Title: gap – Glyceraldehyde-3-phosphate dehydrogenase, Methanococcus maripaludis

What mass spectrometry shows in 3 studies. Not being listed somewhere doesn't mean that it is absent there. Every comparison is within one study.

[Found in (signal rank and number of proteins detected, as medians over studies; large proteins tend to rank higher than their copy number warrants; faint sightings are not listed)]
• cultured cells  rank 160 of 730 (3 studies, 120 to 170)
• cultured cells (Methanococcus maripaludis with Desulfovibrio vulgaris)  rank 490 of 3000 (1 study)

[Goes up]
• syntrophic coculture of Methanococcus maripaludis and Desulfovibrio vulgaris; HR2 coculture sample 1000 vs ancestral coculture: 1.7x (n=5)